== YRF1-1 (Y' element ATP-dependent helicase protein 1 copy 1), Saccharomyces cerevisiae ==

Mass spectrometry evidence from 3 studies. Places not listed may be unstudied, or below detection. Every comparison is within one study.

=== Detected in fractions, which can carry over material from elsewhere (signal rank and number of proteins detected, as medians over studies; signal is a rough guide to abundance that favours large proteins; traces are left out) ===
• cultured cells, ER membranes, Rtn1 immunoisolation	#320 of 2300 (1 study)

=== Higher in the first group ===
• mitochondria isolated from Saccharomyces cerevisiae YPH499 cells; 37 °C vs 23 °C in wild type: 3.4x (n=4)

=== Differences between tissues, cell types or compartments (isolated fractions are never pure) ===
• Saccharomyces cerevisiae cells expressing Elo3 bait grown in SCD complete medium; Elo3-isolated ER membranes vs whole cell lysate: 4.6x higher (n=3)
• Saccharomyces cerevisiae cells expressing Rtn1 bait grown in SCD complete medium; Rtn1-isolated ER membranes vs whole cell lysate: 6.7x higher (n=3)

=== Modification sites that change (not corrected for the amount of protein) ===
• S1429 phosphorylation (P0CX20): Saccharomyces cerevisiae BY4741 cells; starvation vs exponential growth: 3.1x higher (n=2)